**Zea mays LOC542185 Chaperonin 60 subunit beta 2 chloroplastic**

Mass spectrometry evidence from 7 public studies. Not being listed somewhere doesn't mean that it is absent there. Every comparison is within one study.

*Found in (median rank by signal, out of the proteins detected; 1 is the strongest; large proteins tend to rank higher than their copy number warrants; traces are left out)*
• leaf [#230 of 1500 (3 studies, 190 to 1100)]
• embryo [#380 of 1700 (1 study)]
• root (Zea mays with Herbaspirillum seropedicae) [#430 of 1000 (1 study)]
• leaf (Zea mays with Bipolaris maydis) [#360 of 680 (1 study)]
• root [#840 of 2200 (1 study)]
• callus [#960 of 1400 (1 study)]

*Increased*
• water stress vs well-watered [leaves of drought-sensitive popcorn inbred line L61 (Zea mays var. everta)]: 2.4-fold (n=3)

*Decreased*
• callus induced from immature embryo (one month) vs immature embryo [callus induced in culture from immature zygotic embryos of maize Tuxpeño VS-535 vs immature zygotic embryos of maize Tuxpeño VS-535]: 3.2-fold (n=3)
• callus induced from mature embryo (one month) vs mature embryo [callus induced in culture from mature zygotic embryos of maize Tuxpeño VS-535 vs mature zygotic embryos of maize Tuxpeño VS-535]: 1.8-fold (n=3)
• mature embryo vs immature embryo [mature zygotic embryos of maize Tuxpeño VS-535 vs immature zygotic embryos of maize Tuxpeño VS-535]: 1.8-fold (n=3)
• low nitrogen (10% N) vs high nitrogen (100% N) [leaves of popcorn inbred line P2 (high nitrogen use efficiency) at V6 stage]: 1.8-fold (n=3)
• PEG osmotic stress vs control in sensitive line [leaves of popcorn maize seedlings of the osmotic-sensitive inbred line 1877-3]: 1.6-fold (n=3)